HSPH1 (Heat shock protein 105 kDa), Macaca fascicularis

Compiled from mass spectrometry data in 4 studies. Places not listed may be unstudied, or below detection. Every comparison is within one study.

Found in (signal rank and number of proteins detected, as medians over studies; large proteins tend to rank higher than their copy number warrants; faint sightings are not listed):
- cerebral cortex  #190 of 5300 (1 study)
- spinal cord  #200 of 5200 (1 study)
- sperm  #480 of 1500 (1 study)
- liver  #2300 of 4300 (1 study)

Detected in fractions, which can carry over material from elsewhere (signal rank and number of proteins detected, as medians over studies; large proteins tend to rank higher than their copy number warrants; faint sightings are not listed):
- cerebral cortex, synaptosomes  #400 of 7900 (1 study)